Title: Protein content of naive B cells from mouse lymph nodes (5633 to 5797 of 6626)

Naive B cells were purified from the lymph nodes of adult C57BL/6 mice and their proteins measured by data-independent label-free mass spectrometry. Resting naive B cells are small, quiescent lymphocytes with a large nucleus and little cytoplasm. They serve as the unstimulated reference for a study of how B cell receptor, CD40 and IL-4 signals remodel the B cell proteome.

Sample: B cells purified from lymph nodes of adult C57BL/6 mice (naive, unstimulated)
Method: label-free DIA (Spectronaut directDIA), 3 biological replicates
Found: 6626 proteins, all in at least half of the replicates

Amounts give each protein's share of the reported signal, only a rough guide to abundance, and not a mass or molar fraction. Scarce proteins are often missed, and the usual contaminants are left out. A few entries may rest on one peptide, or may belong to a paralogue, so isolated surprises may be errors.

5633. Psen2 – Presenilin-2 [Q61144] [2 ppm]
5634. Alg12 – Dol-P-Man:Man(7)GlcNAc(2)-PP-Dol alpha-1,6-mannosyltransferase [Q8VDB2] [2 ppm]
5635. Zmym5 – Zinc finger MYM-type protein 5 [Q3U2E2] [2 ppm]
5636. Arl5a – ADP-ribosylation factor-like protein 5A [Q80ZU0] [2 ppm]
5637. Aff4 – AF4/FMR2 family member 4 [Q9ESC8] [2 ppm]
5638. Tubgcp5 – Gamma-tubulin complex component 5 [Q8BKN5] [2 ppm]
5639. Hspa1l – Heat shock 70 kDa protein 1-like [P16627] [2 ppm]
5640. Kxd1 – KxDL motif-containing protein 1 [Q80XH1] [2 ppm]
5641. Mettl18 – Histidine protein methyltransferase 1 homolog [Q9CZ09] [2 ppm]
5642. Gtf2a2 – Transcription initiation factor IIA subunit 2 [Q80ZM7] [2 ppm, found in 2 of 3]
5643. Sirt5 – NAD-dependent protein deacylase sirtuin-5, mitochondrial [Q8K2C6] [2 ppm]
5644. Ccnc – Cyclin-C [Q62447] [2 ppm]
5645. Ccs – Copper chaperone for superoxide dismutase [Q9WU84] [2 ppm, found in 2 of 3]
5646. Acox1 – Peroxisomal acyl-coenzyme A oxidase 1 [Q9R0H0] [2 ppm]
5647. Zdhhc17 – Palmitoyltransferase ZDHHC17 [Q80TN5] [2 ppm]
5648. Tmem175 – Endosomal/lysosomal proton channel TMEM175 [Q9CXY1] [2 ppm]
5649. Clasrp – CLK4-associating serine/arginine rich protein [Q8CFC7] [2 ppm]
5650. Ddx28 – Probable ATP-dependent RNA helicase DDX28 [Q9CWT6] [2 ppm]
5651. Emc6 – ER membrane protein complex subunit 6 [Q9CQW0] [2 ppm]
5652. Med30 – Mediator of RNA polymerase II transcription subunit 30 [Q9CQI9] [2 ppm]
5653. Cdk2ap1 – Cyclin-dependent kinase 2-associated protein 1 [O35207] [2 ppm]
5654. Fxyd5 – FXYD domain-containing ion transport regulator 5 [P97808] [2 ppm]
5655. Sesn3 – Sestrin-3 [Q9CYP7] [2 ppm, found in 2 of 3]
5656. Ss18 – Protein SSXT [Q62280] [2 ppm]
5657. Tmem222 – Transmembrane protein 222 [Q8BVA2] [2 ppm]
5658. Clpb – Mitochondrial disaggregase [Q60649] [2 ppm]
5659. Plekha1 – Pleckstrin homology domain-containing family A member 1 [Q8BUL6] [1.9 ppm]
5660. Ankrd27 – Ankyrin repeat domain-containing protein 27 [Q3UMR0] [1.9 ppm]
5661. Scaper – B2S phase cyclin A-associated protein in the ER [B2RXS3] [1.9 ppm]
5662. Plaat3 – Phospholipase A and acyltransferase 3 [Q8R3U1] [1.9 ppm]
5663. Cnot4 – CCR4-NOT transcription complex subunit 4 [Q8BT14] [1.9 ppm]
5664. Hdac5 – Histone deacetylase 5 [Q9Z2V6] [1.9 ppm]
5665. Slc29a3 – Equilibrative nucleoside transporter 3 [Q99P65] [1.9 ppm]
5666. Cmc2 – COX assembly mitochondrial protein 2 homolog [Q8K199] [1.9 ppm]
5667. Timm21 – Mitochondrial import inner membrane translocase subunit Tim21 [Q8CCM6] [1.9 ppm]
5668. Pon3 – Serum paraoxonase/lactonase 3 [Q62087] [1.9 ppm, found in 2 of 3]
5669. Slfn8 – Schlafen family member 8 [B1ARD8] [1.9 ppm]
5670. Katnb1 – Katanin p80 WD40 repeat-containing subunit B1 [Q8BG40] [1.9 ppm]
5671. Ptpmt1 – Phosphatidylglycerophosphatase and protein-tyrosine phosphatase 1 [Q66GT5] [1.9 ppm]
5672. Ncapg – E9Non-SMC condensin I complex, subunit G [E9PWG6] [1.9 ppm, found in 2 of 3]
5673. Prkd1 – Serine/threonine-protein kinase D1 [Q62101] [1.9 ppm]
5674. Mplkip – M-phase-specific PLK1-interacting protein [Q9D011] [1.9 ppm]
5675. Ciita – MHC class II transactivator [P79621] [1.9 ppm]
5676. Calcoco1 – Calcium-binding and coiled-coil domain-containing protein 1 [Q8CGU1] [1.9 ppm]
5677. Agap3 – Arf-GAP with GTPase, ANK repeat and PH domain-containing protein 3 [Q8VHH5] [1.9 ppm]
5678. Tmem179b – Transmembrane protein 179B [Q9CY24] [1.9 ppm]
5679. F13b – Coagulation factor XIII B chain [Q07968] [1.9 ppm]
5680. Pmvk – Phosphomevalonate kinase [Q9D1G2] [1.9 ppm]
5681. Ccdc59 – Thyroid transcription factor 1-associated protein 26 [Q8R2N0] [1.9 ppm]
5682. Tarbp1 – tRNA (guanosine(18)-2'-O)-methyltransferase TARBP1 [E9Q368] [1.9 ppm]
5683. Kif1c – Kinesin-like protein KIF1C [O35071] [1.9 ppm]
5684. Thy1 – Thy-1 membrane glycoprotein [P01831] [1.9 ppm]
5685. Polr3d – DNA-directed RNA polymerase III subunit RPC4 [Q91WD1] [1.9 ppm]
5686. Ahsa2 – Activator of 90 kDa heat shock protein ATPase homolog 2 [Q8N9S3] [1.9 ppm, found in 2 of 3]
5687. Tusc3 – Dolichyl-diphosphooligosaccharide--protein glycosyltransferase subunit TUSC3 [Q8BTV1] [1.9 ppm]
5688. Snap47 – Synaptosomal-associated protein 47 [Q8R570] [1.9 ppm]
5689. Ubac1 – Ubiquitin-associated domain-containing protein 1 [Q8VDI7] [1.9 ppm]
5690. Svbp – Small vasohibin-binding protein [Q99LQ4] [1.9 ppm]
5691. Zbtb21 – E9Q3Zinc finger and BTB domain containing 21 [E9Q3R9] [1.9 ppm]
5692. Gramd2b – GRAM domain-containing protein 2B [Q6PEM6] [1.9 ppm]
5693. Pnpla8 – Calcium-independent phospholipase A2-gamma [Q8K1N1] [1.9 ppm]
5694. Ark2n – Protein ARK2N [Q8BH50] [1.9 ppm]
5695. Shpk – Sedoheptulokinase [Q9D5J6] [1.9 ppm]
5696. Tmem230 – Transmembrane protein 230 [Q8CIB6] [1.8 ppm]
5697. Znf654 – Zinc finger protein 654 [Q9DAU9] [1.8 ppm]
5698. Itfg2 – KICSTOR complex protein ITFG2 [Q91WI7] [1.8 ppm]
5699. Jarid2 – Protein Jumonji [Q62315] [1.8 ppm]
5700. Icoslg – ICOS ligand [Q9JHJ8] [1.8 ppm]
5701. Rbms1 – RNA-binding motif, single-stranded-interacting protein 1 [Q91W59] [1.8 ppm]
5702. Dcun1d2 – DCN1-like protein 2 [Q8BZJ7] [1.8 ppm]
5703. Sipa1l1 – Signal-induced proliferation-associated 1-like protein 1 [Q8C0T5] [1.8 ppm]
5704. Lrif1 – Ligand-dependent nuclear receptor-interacting factor 1 [Q8CDD9] [1.8 ppm]
5705. Panx1 – Pannexin-1 [Q9JIP4] [1.8 ppm]
5706. Necap1 – Adaptin ear-binding coat-associated protein 1 [Q9CR95] [1.8 ppm]
5707. Pop7 – Ribonuclease P protein subunit p20 [Q9DCH2] [1.8 ppm]
5708. Abcg3 – ATP-binding cassette sub-family G member 3 [Q99P81] [1.8 ppm]
5709. Ddx43 – D3Z6RNA helicase [D3Z6P9] [1.8 ppm]
5710. Gna11 – Guanine nucleotide-binding protein subunit alpha-11 [P21278] [1.8 ppm]
5711. Nup42 – Nucleoporin NUP42 [Q8CIC2] [1.8 ppm]
5712. Rnf185 – E3 ubiquitin-protein ligase RNF185 [Q91YT2] [1.8 ppm]
5713. Shkbp1 – SH3KBP1-binding protein 1 [Q6P7W2] [1.8 ppm]
5714. Zeb1 – Zinc finger E-box-binding homeobox 1 [Q64318] [1.8 ppm]
5715. Stard7 – StAR-related lipid transfer protein 7, mitochondrial [Q8R1R3] [1.8 ppm]
5716. Ilrun – Protein ILRUN [Q3TT38] [1.8 ppm]
5717. Pinx1 – PIN2/TERF1-interacting telomerase inhibitor 1 [Q9CZX5] [1.8 ppm]
5718. Rbm48 – RNA-binding protein 48 [Q8K2X2] [1.8 ppm]
5719. Prag1 – Inactive tyrosine-protein kinase PRAG1 [Q571I4] [1.8 ppm]
5720. Bahd1 – Bromo adjacent homology domain-containing 1 protein [Q497V6] [1.8 ppm]
5721. Slc7a5 – Large neutral amino acids transporter small subunit 1 [Q9Z127] [1.8 ppm]
5722. Nadk – NAD kinase [P58058] [1.8 ppm]
5723. Rusc1 – AP-4 complex accessory subunit RUSC1 [Q8BG26] [1.8 ppm]
5724. Calhm6 – Calcium homeostasis modulator protein 6 [Q8C9E8] [1.8 ppm]
5725. Rasa4 – Ras GTPase-activating protein 4 [Q6PFQ7] [1.8 ppm]
5726. Herpud1 – Homocysteine-responsive endoplasmic reticulum-resident ubiquitin-like domain member 1 protein [Q9JJK5] [1.8 ppm]
5727. Rcn3 – Reticulocalbin-3 [Q8BH97] [1.8 ppm]
5728. Hpcal1 – Hippocalcin-like protein 1 [P62748] [1.8 ppm]
5729. Cdc26 – Anaphase-promoting complex subunit CDC26 [Q99JP4] [1.8 ppm]
5730. Pibf1 – E9Q6Progesterone immunomodulatory binding factor 1 [E9Q6K3] [1.8 ppm]
5731. Higd1a – HIG1 domain family member 1A, mitochondrial [Q9JLR9] [1.8 ppm]
5732. Q8C708 – Transmembrane protein C16orf54 homolog [1.7 ppm]
5733. Klf16 – Krueppel-like factor 16 [P58334] [1.7 ppm]
5734. Hax1 – HCLS1-associated protein X-1 [O35387] [1.7 ppm]
5735. Atf1 – Cyclic AMP-dependent transcription factor ATF-1 [P81269] [1.7 ppm]
5736. Cmip – C-Maf-inducing protein [Q9D486] [1.7 ppm]
5737. Adnp2 – Activity-dependent neuroprotector homeobox protein 2 [Q8CHC8] [1.7 ppm]
5738. Cep128 – Centrosomal protein of 128 kDa [Q8BI22] [1.7 ppm]
5739. Tbc1d23 – TBC1 domain family member 23 [Q8K0F1] [1.7 ppm]
5740. Pms1 – Q8PMS1 homolog 1, mismatch repair system component [Q8K119] [1.7 ppm]
5741. Chek2 – Serine/threonine-protein kinase Chk2 [Q9Z265] [1.7 ppm]
5742. P01665 – Ig kappa chain V-III region PC 7043 [1.7 ppm]
5743. Oxnad1 – Oxidoreductase NAD-binding domain-containing protein 1 [Q8VE38] [1.7 ppm]
5744. Samd1 – Sterile alpha motif domain-containing protein 1 [D3YXK1] [1.7 ppm]
5745. Txndc16 – Thioredoxin domain-containing protein 16 [Q7TN22] [1.7 ppm]
5746. Tbrg1 – Transforming growth factor beta regulator 1 [Q3UB74] [1.7 ppm]
5747. Epn3 – Epsin-3 [Q91W69] [1.7 ppm]
5748. Lin37 – Protein lin-37 homolog [Q9D8N6] [1.7 ppm]
5749. Des – Desmin [P31001] [1.7 ppm, found in 2 of 3]
5750. Ndor1 – NADPH-dependent diflavin oxidoreductase 1 [A2AI05] [1.7 ppm, found in 2 of 3]
5751. Kptn – KICSTOR complex protein kaptin [Q8VCX6] [1.7 ppm]
5752. Chchd4 – Mitochondrial intermembrane space import and assembly protein 40 [Q8VEA4] [1.7 ppm]
5753. Drosha – Ribonuclease 3 [Q5HZJ0] [1.7 ppm]
5754. Cbx4 – E3 SUMO-protein ligase CBX4 [O55187] [1.7 ppm]
5755. Uxt – Protein UXT [Q9WTZ0] [1.7 ppm]
5756. Tmem260 – Protein O-mannosyl-transferase TMEM260 [Q8BMD6] [1.7 ppm]
5757. Epm2aip1 – EPM2A-interacting protein 1 [Q8VEH5] [1.7 ppm]
5758. Spp2 – Secreted phosphoprotein 24 [Q8K1I3] [1.7 ppm]
5759. B3galt6 – Beta-1,3-galactosyltransferase 6 [Q91Z92] [1.7 ppm]
5760. Mtrf1l – Peptide chain release factor 1-like, mitochondrial [Q8BJU9] [1.7 ppm]
5761. Pisd – Phosphatidylserine decarboxylase proenzyme, mitochondrial [Q8BSF4] [1.7 ppm]
5762. Mtatp8 – ATP synthase F(0) complex subunit 8 [P03930] [1.7 ppm]
5763. Dmac2l – ATP synthase subunit s, mitochondrial [Q9CRA7] [1.7 ppm]
5764. Cyp39a1 – 24-hydroxycholesterol 7-alpha-hydroxylase [Q9JKJ9] [1.7 ppm]
5765. Slc30a6 – Zinc transporter 6 [Q8BJM5] [1.7 ppm]
5766. Pdrg1 – p53 and DNA damage-regulated protein 1 [P59048] [1.7 ppm]
5767. Mpnd – MPN domain-containing protein [Q3TV65] [1.7 ppm]
5768. Atf7 – Cyclic AMP-dependent transcription factor ATF-7 [Q8R0S1] [1.7 ppm]
5769. Lgals3bp – Galectin-3-binding protein [Q07797] [1.7 ppm]
5770. Odf2l – Protein BCAP [Q9D478] [1.7 ppm]
5771. Tefm – Transcription elongation factor, mitochondrial [Q5SSK3] [1.7 ppm]
5772. Tifa – TRAF-interacting protein with FHA domain-containing protein A [Q793I8] [1.7 ppm]
5773. Iqcb1 – IQ calmodulin-binding motif-containing protein 1 [Q8BP00] [1.6 ppm]
5774. Ebag9 – Receptor-binding cancer antigen expressed on SiSo cells [Q9D0V7] [1.6 ppm]
5775. Akt1s1 – Proline-rich AKT1 substrate 1 [Q9D1F4] [1.6 ppm]
5776. Bcl6 – B-cell lymphoma 6 protein homolog [P41183] [1.6 ppm]
5777. Clip2 – CAP-Gly domain-containing linker protein 2 [Q9Z0H8] [1.6 ppm]
5778. Prr5 – Proline-rich protein 5 [Q812A5] [1.6 ppm]
5779. Mmgt1 – ER membrane protein complex subunit 5 [Q8K273] [1.6 ppm]
5780. Dusp11 – RNA/RNP complex-1-interacting phosphatase [Q6NXK5] [1.6 ppm, found in 2 of 3]
5781. Sos1 – Son of sevenless homolog 1 [Q62245] [1.6 ppm]
5782. Txndc15 – Thioredoxin domain-containing protein 15 [Q6P6J9] [1.6 ppm]
5783. Tdg – G/T mismatch-specific thymine DNA glycosylase [P56581] [1.6 ppm]
5784. Lmo2 – Rhombotin-2 [P25801] [1.6 ppm]
5785. Itprid2 – Protein ITPRID2 [Q922B9] [1.6 ppm, found in 2 of 3]
5786. Rara – Retinoic acid receptor alpha [P11416] [1.6 ppm]
5787. Aasdhppt – L-aminoadipate-semialdehyde dehydrogenase-phosphopantetheinyl transferase [Q9CQF6] [1.6 ppm]
5788. Aven – Cell death regulator Aven [Q9D9K3] [1.6 ppm]
5789. Brpf3 – Bromodomain and PHD finger-containing protein 3 [B2KF05] [1.6 ppm]
5790. Yeats2 – YEATS domain-containing protein 2 [Q3TUF7] [1.6 ppm]
5791. Prxl2b – Prostamide/prostaglandin F synthase [Q9DB60] [1.6 ppm]
5792. Zfp91 – E3 ubiquitin-protein ligase ZFP91 [Q62511] [1.6 ppm]
5793. Acp5 – Tartrate-resistant acid phosphatase type 5 [Q05117] [1.6 ppm]
5794. P03976 – Ig kappa chain V-II region 17S29.1 [1.6 ppm]
5795. Mpv17 – Mitochondrial inner membrane protein Mpv17 [P19258] [1.6 ppm]
5796. Ssh3 – Protein phosphatase Slingshot homolog 3 [Q8K330] [1.6 ppm]
5797. Slc25a40 – Mitochondrial glutathione transporter SLC25A40 [Q8BGP6] [1.6 ppm, found in 2 of 3]